Rattus norvegicus Cit (Citron rho-interacting kinase)

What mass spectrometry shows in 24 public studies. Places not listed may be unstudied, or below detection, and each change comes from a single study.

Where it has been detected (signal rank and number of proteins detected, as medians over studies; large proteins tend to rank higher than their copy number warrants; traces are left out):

lateral septum  #200 of 3800 (1 study)
primitive heart tube  #1200 of 7100 (1 study)
frontal cortex  #1100 of 5800 (2 studies, 390 to 1700)
medial amygdala  #1000 of 4500 (1 study)
heart primordium  #1300 of 7200 (1 study)
spinal cord  #1500 of 6200 (3 studies, 1200 to 1700)
INS-1 cells  #1400 of 5000 (1 study)
medial prefrontal cortex  #1300 of 4500 (1 study)
R28 cells  #1300 of 4200 (1 study)
INS-1 832/13 cells  #1200 of 3200 (1 study)
hippocampus  #1800 of 5000 (6 studies, 550 to 2700)
nucleus accumbens  #2200 of 5900 (2 studies, 660 to 3700)
brain  #2300 of 5700 (2 studies, 2100 to 2400)
neocortex  #1800 of 3300 (1 study)
cerebral cortex  #2000 of 3900 (1 study)
cerebellar white matter  #3300 of 4900 (1 study)
cerebellum molecular layer  #3400 of 5100 (1 study)
INS-1E cells  #6900 of 10000 (1 study)

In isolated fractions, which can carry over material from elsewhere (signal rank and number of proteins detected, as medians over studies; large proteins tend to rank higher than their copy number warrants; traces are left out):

frontal cortex, synaptosomes  #340 of 6700 (1 study)

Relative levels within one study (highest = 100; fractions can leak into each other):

fractions of INS-1E cells: nucleus 100, membranes 23, whole 18, cytoplasm 15

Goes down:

3 days of differentiation vs undifferentiated myoblasts [membrane-enriched fraction of rat L6 myoblast cell line differentiated into myotubes]: 2.8x (n=3)

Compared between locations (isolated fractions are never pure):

nucleus vs total lysate [Rattus norvegicus INS-1E cells]: 4.9x higher (n=3)